# Sphingoid long-chain bases in human Huh7 cells fed elaidate versus oleate

Huh7 human hepatoma cells were given 100 µM of either elaidate, the trans isomer of C18:1 typical of industrial trans fat, or oleate, its natural cis form, for 48 hours. Sphingolipids were then hydrolyzed to their long-chain bases. Serine palmitoyltransferase joins serine to an acyl-CoA, so a C18:1 acid that it uses gives a C20 base with an extra double bond in the chain.

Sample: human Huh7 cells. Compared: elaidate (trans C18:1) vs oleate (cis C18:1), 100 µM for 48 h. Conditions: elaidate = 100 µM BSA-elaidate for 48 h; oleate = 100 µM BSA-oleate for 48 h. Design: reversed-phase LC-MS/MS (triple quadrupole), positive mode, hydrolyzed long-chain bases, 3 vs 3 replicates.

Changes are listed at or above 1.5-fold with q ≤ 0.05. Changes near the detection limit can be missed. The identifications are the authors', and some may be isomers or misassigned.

Of 7 compounds tested, 1 was higher and none lower in “elaidate” than in “oleate”.

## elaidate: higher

| molecule | fold change | consistent replicates |
| --- | --- | --- |
| SPB 20:2 | 20× | 3/3 |

The C20 base with two double bonds, which would come from a C18:1 acyl-CoA entering sphingolipid synthesis, rises sharply with the trans isomer.